Title: Synaptosomes versus whole cells: protein enrichment in mouse CD4+ T-cell blasts (1 to 300 of 2407)

Activated mouse CD4+ T-cell blasts release immunological synaptosomes from the immune synapse when stimulated with anti-CD3/CD28-coated beads. Here the vesicles are compared with lysates of the parental cells. The comparison shows which proteins are concentrated in, or left out of, synapse-derived vesicles relative to the whole cell.

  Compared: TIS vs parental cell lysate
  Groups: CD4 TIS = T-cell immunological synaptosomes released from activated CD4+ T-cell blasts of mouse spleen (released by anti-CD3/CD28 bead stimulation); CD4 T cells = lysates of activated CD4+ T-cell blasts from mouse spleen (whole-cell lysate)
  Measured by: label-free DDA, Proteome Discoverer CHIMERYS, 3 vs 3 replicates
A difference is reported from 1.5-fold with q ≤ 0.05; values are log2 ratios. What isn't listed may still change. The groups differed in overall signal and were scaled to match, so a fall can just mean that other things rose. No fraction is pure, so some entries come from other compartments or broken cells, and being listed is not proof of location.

Of 3430 proteins compared, 1174 were higher and 1233 lower in “CD4 TIS” than in “CD4 T cells”.

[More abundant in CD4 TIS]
T-cell surface glycoprotein CD3 zeta chain (Cd247) [P24161]: +9.4, 3/3 agree; T-cell-specific surface glycoprotein CD28 (Cd28) [P31041]: +8.1, 3/3 agree; SLAM family member 6 (Slamf6) [Q9ET39]: +7.7, 3/3 agree; Syntenin-1 (Sdcbp) [O08992]: +7.6, 3/3 agree; Tumor necrosis factor receptor superfamily member 18 (Tnfrsf18) [O35714]: +7.5, 3/3 agree; CD82 antigen (Cd82) [P40237]: +7.5, 3/3 agree; Receptor-type tyrosine-protein phosphatase alpha (Ptpra) [P18052]: +7.4, 3/3 agree; Integrin alpha-6 (Itga6) [Q61739]: +7.3, 3/3 agree; Signaling threshold-regulating transmembrane adapter 1 (Sit1) [Q8C503]: +7.2, 3/3 agree; Zinc transporter ZIP10 (Slc39a10) [Q6P5F6]: +7.1, 3/3 agree; T-cell surface glycoprotein CD3 delta chain (Cd3d) [P04235]: +7.1, 3/3 agree; Intercellular adhesion molecule 2 (Icam2) [P35330]: +7.0, 3/3 agree; Syntaxin-11 (Stx11) [Q9D3G5]: +7.0, 3/3 agree; T-cell receptor beta-2 chain C region (P01851): +6.9, 3/3 agree; Leukocyte antigen CD37 (Cd37) [Q61470]: +6.8, 3/3 agree; C-type lectin domain family 2 member D (Clec2d) [Q91V08]: +6.7, 3/3 agree; FERM domain-containing protein 8 (Frmd8) [Q3UFK8]: +6.7, 3/3 agree; Complement component receptor 1-like protein (Cr1l) [Q64735]: +6.7, 3/3 agree; T-cell surface glycoprotein CD3 gamma chain (Cd3g) [P11942]: +6.7, 3/3 agree; Chloride intracellular channel protein 4 (Clic4) [Q9QYB1]: +6.7, 3/3 agree; Integrin beta-3 (Itgb3) [O54890]: +6.6, 3/3 agree; Na(+)/H(+) exchange regulatory cofactor NHE-RF1 (Nherf1) [P70441]: +6.5, 3/3 agree; Syntaxin-binding protein 3 (Stxbp3) [Q60770]: +6.5, 3/3 agree; CD226 antigen (Cd226) [Q8K4F0]: +6.4, 3/3 agree; T-lymphocyte surface antigen Ly-9 (Ly9) [Q01965]: +6.4, 3/3 agree; Inducible T-cell costimulator (Icos) [Q9WVS0]: +6.4, 3/3 agree; Monocarboxylate transporter 4 (Slc16a3) [P57787]: +6.4, 3/3 agree; Choline transporter-like protein 2 (Slc44a2) [Q8BY89]: +6.4, 3/3 agree.
Transmembrane protein C16orf54 homolog (Q8C708): +6.4, 3/3 agree; Protein Niban 1 (Niban1) [Q3UW53]: +6.4, 3/3 agree; B- and T-lymphocyte attenuator (Btla) [Q7TSA3]: +6.3, 3/3 agree; Ras GTPase-activating protein 3 (Rasa3) [Q60790]: +6.2, 3/3 agree; Linker for activation of T-cells family member 1 (Lat) [O54957]: +6.2, 3/3 agree; Anoctamin-6 (Ano6) [Q6P9J9]: +6.1, 3/3 agree; Platelet endothelial cell adhesion molecule (Pecam1) [Q08481]: +6.1, 3/3 agree; Tetratricopeptide repeat protein 7A (Ttc7a) [Q8BGB2]: +6.1, 3/3 agree; Charged multivesicular body protein 2a (Chmp2a) [Q9DB34]: +6.1, 3/3 agree; Multivesicular body subunit 12A (Mvb12a) [Q78HU3]: +6.0, 3/3 agree; T-cell differentiation antigen CD6 (Cd6) [Q61003]: +6.0, 3/3 agree; Interferon-induced transmembrane protein 2 (Ifitm2) [Q99J93]: +6.0, 3/3 agree; EH domain-containing protein 4 (Ehd4) [Q9EQP2]: +6.0, 3/3 agree; Leukocyte surface antigen CD53 (Cd53) [Q61451]: +5.9, 3/3 agree; Ras-related protein R-Ras2 (Rras2) [P62071]: +5.9, 3/3 agree; Leukosialin (Spn) [P15702]: +5.9, 3/3 agree; Protein scribble homolog (Scrib) [Q80U72]: +5.9, 3/3 agree; Ras-related protein Rap-1A (Rap1a) [P62835]: +5.9, 3/3 agree; Serine/threonine-protein kinase TAO3 (Taok3) [Q8BYC6]: +5.9, 3/3 agree; Choline/ethanolamine transporter FLVCR1 (Flvcr1) [B2RXV4]: +5.9, 3/3 agree; Sodium-coupled neutral amino acid symporter 1 (Slc38a1) [Q8K2P7]: +5.9, 3/3 agree; EH domain-containing protein 3 (Ehd3) [Q9QXY6]: +5.9, 3/3 agree; P-selectin glycoprotein ligand 1 (Selplg) [Q62170]: +5.9, 3/3 agree; Equilibrative nucleoside transporter 1 (Slc29a1) [Q9JIM1]: +5.8, 3/3 agree; Syntaxin-4 (Stx4) [P70452]: +5.8, 3/3 agree; Protein FAM78A (Fam78a) [Q8C552]: +5.8, 3/3 agree; TBC1 domain family member 10A (Tbc1d10a) [P58802]: +5.8, 3/3 agree; Golgi integral membrane protein 4 (Golim4) [Q8BXA1]: +5.8, 3/3 agree.
Serine/threonine-protein phosphatase 2A 56 kDa regulatory subunit epsilon isoform (Ppp2r5e) [Q61151]: +5.8, 3/3 agree; Golgi-associated plant pathogenesis-related protein 1 (Glipr2) [Q9CYL5]: +5.8, 3/3 agree; Tumor susceptibility gene 101 protein (Tsg101) [Q61187]: +5.8, 3/3 agree; GTPase IMAP family member 3 (Gimap3) [Q99MI6]: +5.8, 3/3 agree; Abl interactor 1 (Abi1) [Q8CBW3]: +5.8, 3/3 agree; Zinc transporter ZIP6 (Slc39a6) [Q8C145]: +5.8, 3/3 agree; Rho-related GTP-binding protein RhoF (Rhof) [Q8BYP3]: +5.8, 3/3 agree; Synaptosomal-associated protein 23 (Snap23) [O09044]: +5.8, 3/3 agree; CD48 antigen (Cd48) [P18181]: +5.7, 3/3 agree; SLIT-ROBO Rho GTPase-activating protein 2 (Srgap2) [Q91Z67]: +5.7, 3/3 agree; Integrin alpha-L (Itgal) [P24063]: +5.7, 3/3 agree; FMR1-interacting protein NUFIP1 (Nufip1) [Q9QXX8]: +5.7, 3/3 agree; Nck-associated protein 1-like (Nckap1l) [Q8K1X4]: +5.6, 3/3 agree; Radixin (Rdx) [P26043]: +5.6, 3/3 agree; Monocarboxylate transporter 1 (Slc16a1) [P53986]: +5.6, 3/3 agree; H(+)/Cl(-) exchange transporter 3 (Clcn3) [P51791]: +5.6, 3/3 agree; T-cell surface antigen CD2 (Cd2) [P08920]: +5.6, 3/3 agree; Guanine nucleotide-binding protein G(q) subunit alpha (Gnaq) [P21279]: +5.5, 3/3 agree; Dipeptidyl peptidase 4 (Dpp4) [P28843]: +5.5, 3/3 agree.

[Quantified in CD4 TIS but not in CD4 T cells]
Regulator of G-protein signaling 19 (Rgs19) [Q9CX84]: 3/3 replicates; Membrane-spanning 4-domains subfamily A member 6B (Ms4a6b) [Q99N09]: 3/3 replicates; Protein XRP2 (Rp2) [Q9EPK2]: 3/3 replicates; Activin receptor type-1-like (Acvrl1) [Q61288]: 3/3 replicates; Fidgetin-like protein 1 (Fignl1) [Q8BPY9]: 3/3 replicates; Hypermethylated in cancer 2 protein (Hic2) [Q9JLZ6]: 3/3 replicates; L-selectin (Sell) [P18337]: 3/3 replicates; Carboxy-terminal domain RNA polymerase II polypeptide A small phosphatase 1 (Ctdsp1) [P58466]: 3/3 replicates; Coiled-coil domain-containing protein 69 (Ccdc69) [Q3TCJ8]: 3/3 replicates; Protein KHNYN (Khnyn) [Q80U38]: 3/3 replicates; Aquaporin-9 (Aqp9) [Q9JJJ3]: 3/3 replicates; Protein YIPF3 (Yipf3) [Q3UDR8]: 3/3 replicates; Transmembrane protein 154 (Tmem154) [Q8C4Q9]: 3/3 replicates; FXYD domain-containing ion transport regulator 5 (Fxyd5) [P97808]: 3/3 replicates; C-X-C chemokine receptor type 3 (Cxcr3) [O88410]: 3/3 replicates; Signal peptide peptidase-like 2A (Sppl2a) [Q9JJF9]: 3/3 replicates; Lethal(2) giant larvae protein homolog 1 (Llgl1) [Q80Y17]: 3/3 replicates; Solute carrier family 52, riboflavin transporter, member 2 (Slc52a2) [Q9D8F3]: 3/3 replicates; Phosphatidylinositol 4-phosphate 5-kinase type-1 alpha (Pip5k1a) [P70182]: 3/3 replicates; Tumor necrosis factor receptor superfamily member 19L (Relt) [Q8BX43]: 3/3 replicates; Thromboxane A2 receptor (Tbxa2r) [P30987]: 3/3 replicates; Rho family-interacting cell polarization regulator 1 (Ripor1) [Q68FE6]: 3/3 replicates; Ubiquitin-like protein 3 (Ubl3) [Q9Z2M6]: 3/3 replicates; DEP domain-containing protein 1B (Depdc1b) [Q8BH88]: 3/3 replicates; CDC42 small effector protein 1 (Cdc42se1) [Q8BHL7]: 3/3 replicates; Phosphatidylinositol 4-phosphate 5-kinase type-1 gamma (Pip5k1c) [O70161]: 3/3 replicates.
T-cell receptor beta chain V region LB2 (P04212): 3/3 replicates; T-cell surface protein tactile (Cd96) [Q3U0X8]: 3/3 replicates; Protein NLRC3 (Nlrc3) [Q5DU56]: 3/3 replicates; Lymphocyte antigen 6E (Ly6e) [Q64253]: 3/3 replicates; Protein phosphatase 1 regulatory inhibitor subunit 16B (Ppp1r16b) [Q8VHQ3]: 3/3 replicates; Plexin-A1 (Plxna1) [P70206]: 3/3 replicates; LIM domain-containing protein 1 (Limd1) [Q9QXD8]: 3/3 replicates; Metalloreductase STEAP3 (Steap3) [Q8CI59]: 3/3 replicates; Disintegrin and metalloproteinase domain-containing protein 9 (Adam9) [Q61072]: 3/3 replicates; Sodium/nucleoside cotransporter 2 (Slc28a2) [O88627]: 3/3 replicates; Charged multivesicular body protein 1B2 (Chmp1b2) [Q9CQD4]: 3/3 replicates; Plakophilin-2 (Pkp2) [Q9CQ73]: 3/3 replicates; DCN1-like protein 3 (Dcun1d3) [Q8K0V2]: 3/3 replicates; Phospholipid-transporting ATPase ID (Atp8b2) [P98199]: 3/3 replicates; Coiled-coil domain-containing protein 50 (Ccdc50) [Q810U5]: 3/3 replicates; Volume-regulated anion channel subunit LRRC8D (Lrrc8d) [Q8BGR2]: 3/3 replicates; Allergin-1 (Milr1) [Q3TB92]: 3/3 replicates; Merlin (Nf2) [P46662]: 3/3 replicates; T-cell receptor beta chain V region 86T1 (P01735): 3/3 replicates; Serine protease HTRA4 (Htra4) [A2RT60]: 3/3 replicates; Major urinary protein 18 (Mup18) [A2BIM8]: 3/3 replicates; Cytokine receptor-like factor 2 (Crlf2) [Q8CII9]: 3/3 replicates; Metal cation symporter ZIP14 (Slc39a14) [Q75N73]: 3/3 replicates; Leucine-rich repeat flightless-interacting protein 2 (Lrrfip2) [Q91WK0]: 3/3 replicates; Inactive rhomboid protein 2 (Rhbdf2) [Q80WQ6]: 3/3 replicates; Y+L amino acid transporter 2 (Slc7a6) [Q8BGK6]: 3/3 replicates.
Pericentriolar material 1 protein (Pcm1) [Q9R0L6]: 3/3 replicates; Tumor necrosis factor receptor superfamily member 1B (Tnfrsf1b) [P25119]: 3/3 replicates; LIM zinc-binding domain-containing Nebulette (Nebl) [Q9DC07]: 3/3 replicates; Ubiquitin-conjugating enzyme E2 variant 3 (Uevld) [Q3U1V6]: 3/3 replicates; Sulfhydryl oxidase 1 (Qsox1) [Q8BND5]: 3/3 replicates; Ras-related protein Rab-23 (Rab23) [P35288]: 3/3 replicates; Large neutral amino acids transporter small subunit 4 (Slc43a2) [Q8CGA3]: 3/3 replicates; E3 ubiquitin-protein ligase ZNRF2 (Znrf2) [Q71FD5]: 3/3 replicates; Tetraspanin-4 (Tspan4) [Q9DCK3]: 3/3 replicates; Tumor necrosis factor alpha-induced protein 8-like protein 1 (Tnfaip8l1) [Q8K288]: 3/3 replicates; Uncharacterized protein C1orf21 homolog (Q8K207): 3/3 replicates; Syntaxin-binding protein 1 (Stxbp1) [O08599]: 3/3 replicates; Phosphatase and actin regulator 4 (Phactr4) [Q501J7]: 3/3 replicates; Pigment epithelium-derived factor (Serpinf1) [P97298]: 3/3 replicates; Serine/threonine-protein kinase LATS1 (Lats1) [Q8BYR2]: 3/3 replicates; E3 SUMO-protein ligase PIAS4 (Pias4) [Q9JM05]: 3/3 replicates; WD repeat-containing protein 20 (Wdr20) [Q9D5R2]: 3/3 replicates; Serine/threonine-protein kinase STK11 (Stk11) [Q9WTK7]: 3/3 replicates; Interleukin-12 receptor subunit beta-1 (Il12rb1) [Q60837]: 3/3 replicates; Spermatogenesis-associated protein 13 (Spata13) [Q5DU57]: 3/3 replicates; Receptor-type tyrosine-protein phosphatase S (Ptprs) [B0V2N1]: 3/3 replicates; Plastin-3 (Pls3) [Q99K51]: 3/3 replicates; Afadin (Afdn) [Q9QZQ1]: 3/3 replicates.

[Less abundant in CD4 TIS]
A-kinase anchor protein 8 (Akap8) [Q9DBR0]: -10.2, 3/3 agree; Histone H2AX (H2ax) [P27661]: -7.7, 3/3 agree; Poly [ADP-ribose] polymerase 1 (Parp1) [P11103]: -7.3, 3/3 agree; Transcriptional repressor CTCF (Ctcf) [Q61164]: -7.1, 2/2 agree; Protein RRP5 homolog (Pdcd11) [Q6NS46]: -7.0, 3/3 agree; Sphingolipid delta(4)-desaturase DES1 (Degs1) [O09005]: -6.9, 2/2 agree; Lamina-associated polypeptide 2, isoforms alpha/zeta (Tmpo) [Q61033]: -6.9, 3/3 agree; DnaJ homolog subfamily C member 3 (Dnajc3) [Q91YW3]: -6.7, 2/2 agree; Spliceosome RNA helicase Ddx39b (Ddx39b) [Q9Z1N5]: -6.6, 2/2 agree; Histone H1.1 (H1-1) [P43275]: -6.4, 2/2 agree; Lon protease homolog, mitochondrial (Lonp1) [Q8CGK3]: -6.3, 3/3 agree; Cytochrome c oxidase subunit 5B, mitochondrial (Cox5b) [P19536]: -6.3, 3/3 agree.
Myeloid cell nuclear differentiation antigen-like protein (Mndal) [D0QMC3]: -6.2, 3/3 agree; Transcription factor BTF3 (Btf3) [Q64152]: -6.0, 3/3 agree; Bifunctional methylenetetrahydrofolate dehydrogenase/cyclohydrolase, mitochondrial (Mthfd2) [P18155]: -6.0, 2/2 agree; E3 ubiquitin-protein ligase makorin-2 (Mkrn2) [Q9ERV1]: -5.8, 2/2 agree; Ribosomal L1 domain-containing protein 1 (Rsl1d1) [Q8BVY0]: -5.8, 2/2 agree; Transcriptional regulator QRICH1 (Qrich1) [Q3UA37]: -5.8, 2/2 agree; Enhancer of mRNA-decapping protein 3 (Edc3) [Q8K2D3]: -5.7, 3/3 agree; Nuclear cap-binding protein subunit 1 (Ncbp1) [Q3UYV9]: -5.7, 3/3 agree; Core histone macro-H2A.1 (Macroh2a1) [Q9QZQ8]: -5.7, 3/3 agree; Tetratricopeptide repeat protein 5 (Ttc5) [Q99LG4]: -5.7, 2/2 agree; GTP-binding protein 4 (Gtpbp4) [Q99ME9]: -5.6, 2/2 agree; Insulin-like growth factor-binding protein 3 receptor (Tmem219) [Q9D123]: -5.6, 2/2 agree.
CUGBP Elav-like family member 2 (Celf2) [Q9Z0H4]: -5.6, 3/3 agree; Propionyl-CoA carboxylase alpha chain, mitochondrial (Pcca) [Q91ZA3]: -5.6, 2/2 agree; Far upstream element-binding protein 1 (Fubp1) [Q91WJ8]: -5.5, 2/2 agree; Histone acetyltransferase type B catalytic subunit (Hat1) [Q8BY71]: -5.4, 3/3 agree; Pescadillo homolog (Pes1) [Q9EQ61]: -5.4, 3/3 agree; Small nuclear ribonucleoprotein E (Snrpe) [P62305]: -5.3, 2/2 agree; Splicing factor 3A subunit 3 (Sf3a3) [Q9D554]: -5.3, 2/2 agree; 60S ribosome subunit biogenesis protein NIP7 homolog (Nip7) [Q9CXK8]: -5.2, 2/2 agree; Large ribosomal subunit protein P1 (Rplp1) [P47955]: -5.2, 3/3 agree; Small nuclear ribonucleoprotein Sm D3 (Snrpd3) [P62320]: -5.2, 3/3 agree; Glycylpeptide N-tetradecanoyltransferase 1 (Nmt1) [O70310]: -5.1, 2/2 agree; G-protein coupled receptor 55 (Gpr55) [Q3UJF0]: -5.1, 3/3 agree.
Ribosome production factor 2 homolog (Rpf2) [Q9JJ80]: -5.0, 3/3 agree; H/ACA ribonucleoprotein complex subunit 2 (Nhp2) [Q9CRB2]: -5.0, 2/2 agree; DNA-directed RNA polymerase II subunit RPB3 (Polr2c) [P97760]: -5.0, 2/2 agree; Matrin-3 (Matr3) [Q8K310]: -5.0, 2/2 agree; DNA mismatch repair protein Msh2 (Msh2) [P43247]: -5.0, 3/3 agree; Regulator of chromosome condensation (Rcc1) [Q8VE37]: -4.9, 3/3 agree; RNA-binding protein 12 (Rbm12) [Q8R4X3]: -4.9, 3/3 agree; Nucleolysin TIAR (Tial1) [P70318]: -4.9, 2/2 agree; WD repeat-containing protein 43 (Wdr43) [Q6ZQL4]: -4.9, 2/2 agree; Isocitrate dehydrogenase [NAD] subunit alpha, mitochondrial (Idh3a) [Q9D6R2]: -4.8, 3/3 agree; Histone H1.5 (H1-5) [P43276]: -4.7, 3/3 agree; High mobility group protein B1 (Hmgb1) [P63158]: -4.7, 3/3 agree.
Histone deacetylase 1 (Hdac1) [O09106]: -4.7, 3/3 agree; Ribosome biogenesis protein BOP1 (Bop1) [P97452]: -4.7, 3/3 agree; Transducin beta-like protein 3 (Tbl3) [Q8C4J7]: -4.7, 3/3 agree; Mediator of RNA polymerase II transcription subunit 17 (Med17) [Q8VCD5]: -4.6, 2/2 agree; DNA (cytosine-5)-methyltransferase 1 (Dnmt1) [P13864]: -4.6, 3/3 agree; DNA ligase 1 (Lig1) [P37913]: -4.6, 3/3 agree; Pseudouridylate synthase 1 homolog (Pus1) [Q9WU56]: -4.6, 2/2 agree; Exosome complex exonuclease RRP44 (Dis3) [Q9CSH3]: -4.5, 2/2 agree; Beta-catenin-like protein 1 (Ctnnbl1) [Q9CWL8]: -4.5, 2/2 agree; Dihydrolipoyl dehydrogenase, mitochondrial (Dld) [O08749]: -4.5, 3/3 agree; Histone-binding protein RBBP4 (Rbbp4) [Q60972]: -4.5, 3/3 agree; Pinin (Pnn) [O35691]: -4.5, 2/2 agree.
Histone H2A.Z (H2az1) [P0C0S6]: -4.4, 3/3 agree; Cell cycle and apoptosis regulator protein 2 (Ccar2) [Q8VDP4]: -4.4, 2/2 agree; SAP domain-containing ribonucleoprotein (Sarnp) [Q9D1J3]: -4.4, 2/2 agree; Histone H2A type 2-A (Hist2h2aa1) [Q6GSS7]: -4.4, 3/3 agree; Nuclear pore complex protein Nup133 (Nup133) [Q8R0G9]: -4.4, 2/2 agree; Nucleolar protein 56 (Nop56) [Q9D6Z1]: -4.4, 3/3 agree; Probable ATP-dependent RNA helicase DDX17 (Ddx17) [Q501J6]: -4.4, 3/3 agree; Cell growth-regulating nucleolar protein (Lyar) [Q08288]: -4.3, 3/3 agree; PC4 and SFRS1-interacting protein (Psip1) [Q99JF8]: -4.3, 2/2 agree; Nuclear autoantigen Sp-100 (Sp100) [O35892]: -4.3, 2/2 agree; RNA-binding protein 14 (Rbm14) [Q8C2Q3]: -4.3, 3/3 agree; Nucleolar protein 58 (Nop58) [Q6DFW4]: -4.3, 3/3 agree.
Myb-binding protein 1A (Mybbp1a) [Q7TPV4]: -4.3, 3/3 agree; Leucine-rich repeat serine/threonine-protein kinase 1 (Lrrk1) [Q3UHC2]: -4.3, 2/2 agree; Ribosomal RNA-processing protein 7 homolog A (Rrp7a) [Q9D1C9]: -4.2, 2/2 agree.

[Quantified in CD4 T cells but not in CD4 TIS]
Proline-rich protein 11 (Prr11) [Q8BHE0]: 3/3 replicates; RNA-binding protein 3 (Rbm3) [O89086]: 3/3 replicates; Cleavage and polyadenylation specificity factor subunit 6 (Cpsf6) [Q6NVF9]: 3/3 replicates; Hepatoma-derived growth factor (Hdgf) [P51859]: 3/3 replicates; Exosome complex component RRP46 (Exosc5) [Q9CRA8]: 3/3 replicates; Symplekin (Sympk) [Q80X82]: 3/3 replicates; Cytochrome c oxidase subunit 5A, mitochondrial (Cox5a) [P12787]: 3/3 replicates; Probable rRNA-processing protein EBP2 (Ebna1bp2) [Q9D903]: 3/3 replicates; U3 small nucleolar RNA-associated protein 15 homolog (Utp15) [Q8C7V3]: 3/3 replicates; Polymerase delta-interacting protein 3 (Poldip3) [Q8BG81]: 3/3 replicates.
GrpE protein homolog 1, mitochondrial (Grpel1) [Q99LP6]: 3/3 replicates; p21-activated protein kinase-interacting protein 1 (Pak1ip1) [Q9DCE5]: 3/3 replicates; Large ribosomal subunit protein uL23m (Mrpl23) [O35972]: 3/3 replicates; Nuclear pore complex protein Nup160 (Nup160) [Q9Z0W3]: 3/3 replicates; Inner centromere protein (Incenp) [Q9WU62]: 3/3 replicates; U4/U6.U5 tri-snRNP-associated protein 1 (Sart1) [Q9Z315]: 3/3 replicates; Rootletin (Crocc) [Q8CJ40]: 3/3 replicates; Zinc phosphodiesterase ELAC protein 2 (Elac2) [Q80Y81]: 3/3 replicates; Translation initiation factor eIF2B subunit epsilon (Eif2b5) [Q8CHW4]: 3/3 replicates; Prolyl 4-hydroxylase subunit alpha-1 (P4ha1) [Q60715]: 3/3 replicates.
La-related protein 4 (Larp4) [Q8BWW4]: 3/3 replicates; CTP synthase 2 (Ctps2) [P70303]: 3/3 replicates; ATP synthase F(0) complex subunit e, mitochondrial (Atp5me) [Q06185]: 3/3 replicates; MKI67 FHA domain-interacting nucleolar phosphoprotein (Nifk) [Q91VE6]: 3/3 replicates; Methionine adenosyltransferase 2 subunit beta (Mat2b) [Q99LB6]: 3/3 replicates; N-acylneuraminate cytidylyltransferase (Cmas) [Q99KK2]: 3/3 replicates; Small ribosomal subunit protein eS21 (Rps21) [Q9CQR2]: 3/3 replicates; Polyadenylate-binding protein 2 (Pabpn1) [Q8CCS6]: 3/3 replicates; Ribonuclease H2 subunit B (Rnaseh2b) [Q80ZV0]: 3/3 replicates; Protein argonaute-2 (Ago2) [Q8CJG0]: 3/3 replicates.
Alpha-taxilin (Txlna) [Q6PAM1]: 3/3 replicates; Lipase maturation factor 1 (Lmf1) [Q3U3R4]: 3/3 replicates; Pre-mRNA 3'-end-processing factor FIP1 (Fip1l1) [Q9D824]: 3/3 replicates; Transcription initiation factor IIB (Gtf2b) [P62915]: 3/3 replicates; FAST kinase domain-containing protein 4 (Tbrg4) [Q91YM4]: 3/3 replicates; Bifunctional polynucleotide phosphatase/kinase (Pnkp) [Q9JLV6]: 3/3 replicates; Small ribosomal subunit protein eS28 (Rps28) [P62858]: 3/3 replicates; Nuclear inhibitor of protein phosphatase 1 (Ppp1r8) [Q8R3G1]: 3/3 replicates; Very-long-chain (3R)-3-hydroxyacyl-CoA dehydratase 3 (Hacd3) [Q8K2C9]: 3/3 replicates; Ribonuclease P protein subunit p30 (Rpp30) [O88796]: 3/3 replicates.
Serine/threonine-protein phosphatase 4 catalytic subunit (Ppp4c) [P97470]: 3/3 replicates; RNA 3'-terminal phosphate cyclase-like protein (Rcl1) [Q9JJT0]: 3/3 replicates; Nucleolar protein 16 (Nop16) [Q9CPT5]: 3/3 replicates; Pre-mRNA-splicing factor CWC22 homolog (Cwc22) [Q8C5N3]: 3/3 replicates; Chromodomain-helicase-DNA-binding protein 1 (Chd1) [P40201]: 3/3 replicates; Activity-dependent neuroprotector homeobox protein (Adnp) [Q9Z103]: 3/3 replicates; Cytoskeleton-associated protein 2 (Ckap2) [Q3V1H1]: 3/3 replicates; Cytokine-like nuclear factor N-PAC (Glyr1) [Q922P9]: 3/3 replicates; Protein SON (Son) [Q9QX47]: 3/3 replicates; Small nuclear ribonucleoprotein F (Snrpf) [P62307]: 3/3 replicates.
Barrier-to-autointegration factor (Banf1) [O54962]: 3/3 replicates; Zinc finger protein ubi-d4 (Dpf2) [Q61103]: 3/3 replicates; Large ribosomal subunit protein bL19m (Mrpl19) [Q9D338]: 3/3 replicates; DNA-directed RNA polymerases I and III subunit RPAC1 (Polr1c) [P52432]: 3/3 replicates; Transmembrane 7 superfamily member 3 (Tm7sf3) [Q9CRG1]: 3/3 replicates; Core histone macro-H2A.2 (Macroh2a2) [Q8CCK0]: 3/3 replicates; Baculoviral IAP repeat-containing protein 2 (Birc2) [Q62210]: 3/3 replicates; U6 snRNA-associated Sm-like protein LSm7 (Lsm7) [Q9CQQ8]: 3/3 replicates; Large ribosomal subunit protein mL46 (Mrpl46) [Q9EQI8]: 3/3 replicates; U6 snRNA-associated Sm-like protein LSm8 (Lsm8) [Q6ZWM4]: 3/3 replicates.
Heterogeneous nuclear ribonucleoprotein H2 (Hnrnph2) [P70333]: 3/3 replicates; Opioid growth factor receptor (Ogfr) [Q99PG2]: 3/3 replicates; Asparaginyl-tRNA synthetase (Nars2) [Q8BGV0]: 3/3 replicates; Lysosomal protective protein (Ctsa) [P16675]: 3/3 replicates; Arginine and glutamate-rich protein 1 (Arglu1) [Q3UL36]: 3/3 replicates; THO complex subunit 6 homolog (Thoc6) [Q5U4D9]: 3/3 replicates; Something about silencing protein 10 (Utp3) [Q9JI13]: 3/3 replicates; Prothymosin alpha (Ptma) [P26350]: 3/3 replicates; Diphosphomevalonate decarboxylase (Mvd) [Q99JF5]: 3/3 replicates; Protein MAK16 homolog (Mak16) [Q8BGS0]: 3/3 replicates.
Chromobox protein homolog 1 (Cbx1) [P83917]: 3/3 replicates; BRI3-binding protein (Bri3bp) [Q8BXV2]: 3/3 replicates; Testis-expressed protein 10 (Tex10) [Q3URQ0]: 3/3 replicates; Nucleolar protein 9 (Nop9) [Q8BMC4]: 3/3 replicates; Exosome complex component MTR3 (Exosc6) [Q8BTW3]: 3/3 replicates.

Components of the T-cell receptor complex, including the CD3 zeta, delta and gamma chains and the TCR beta constant region, are strongly enriched in the synaptosomes. The costimulatory receptors CD28, ICOS and GITR (Tnfrsf18) are enriched as well. Nuclear proteins such as H2AX, PARP1 and CTCF, along with mitochondrial proteins, are depleted, which reflects the difference between a membrane vesicle and a whole cell rather than a change in how much of each protein the cells make.